## argA (Amino-acid acetyltransferase), Escherichia coli

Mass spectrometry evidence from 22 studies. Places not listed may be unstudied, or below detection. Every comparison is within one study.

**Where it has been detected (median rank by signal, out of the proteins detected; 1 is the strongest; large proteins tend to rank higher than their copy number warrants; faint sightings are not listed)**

cultured cells [no. 820 of 1600 (19 studies, middle half 480 to 1000)]
cultured cells (Escherichia coli with Piromyces finnis) [no. 940 of 1600 (1 study)]
biofilm [no. 1300 of 2400 (1 study)]

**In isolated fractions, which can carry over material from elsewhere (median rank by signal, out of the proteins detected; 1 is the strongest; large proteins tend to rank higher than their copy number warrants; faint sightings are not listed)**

cultured cells, protein aggregates [no. 440 of 2400 (1 study)]

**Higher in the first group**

biofilms of Escherichia coli strain Ec775; TMN vs water control: 1.9-fold (n=4)
Escherichia coli clinical strain MS14384 cells; human serum vs RPMI medium, 2 h: 5-fold (n=6)
Escherichia coli K-12 DH5α cells grown in M9LB medium; early stationary phase vs exponential phase: 10-fold (n=3)
OOPS interphase (protein-RNA adducts) from UV-cross-linked Escherichia coli K-12 DH5α cells grown in M9LB medium; early stationary phase vs exponential phase: 3.6-fold (n=3)
Escherichia coli K-12 MG1655 cells grown in Gutnick minimal medium and nitrogen-starved for 24 h; hfq deletion vs wild type: 1.5-fold (n=3)
Escherichia coli BW25113 cells grown in M9 minimal medium; argR deletion vs wild type, both in glucose: 5.6-fold (n=3)
engineered E. coli strain MX203 cultures; 0.5 mM IPTG vs no IPTG, phaB plasmid: 2.1-fold (n=3)

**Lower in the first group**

Escherichia coli K-12 cells; editing-deficient IleRS vs wild-type IleRS, both with clpB deletion and valine added: 2.6-fold (n=4)
Escherichia coli K-12 cells; editing-deficient IleRS vs wild-type IleRS, both with clpB deletion and norvaline added: 2.7-fold (n=4)
Escherichia coli K-12 cells; valine added vs no addition, editing-deficient IleRS with clpB deletion: 2.4-fold (n=4)
Escherichia coli K-12 cells; norvaline added vs no addition, editing-deficient IleRS with clpB deletion: 1.9-fold (n=4); this study has 2 more such comparisons
uropathogenic Escherichia coli CFT073 cells grown in MOPS glucose minimal medium; aerobic vs anaerobic growth, wild type: 1.8-fold (n=3)
Escherichia coli K-12 DH5α cells grown in M9LB medium; exponential phase vs lag phase: 1.9-fold (n=3)
Escherichia coli K-12 MG1655 cells grown in Gutnick minimal medium and nitrogen-starved for 24 h; sdsR deletion vs wild type: 2.2-fold (n=3)
Escherichia coli K-12 MG1655 cultures in minimal medium; 0.25 mM glyphosate added at 4 h (acute) vs vehicle control: 2.6-fold (n=3)
Escherichia coli K-12 MG1655 cultures in minimal medium; 0.95 mM glyphosate added at 4 h (acute) vs vehicle control: 2.1-fold (n=3)
Escherichia coli cells grown in M9 minimal medium; strain LY177 vs strain BW25113, both in glucose: 2.5-fold (n=3)
Escherichia coli cells grown in M9 minimal medium; glucose plus casamino acids vs glucose only, strain LY177: quantified only in LY177 glucose (n=3)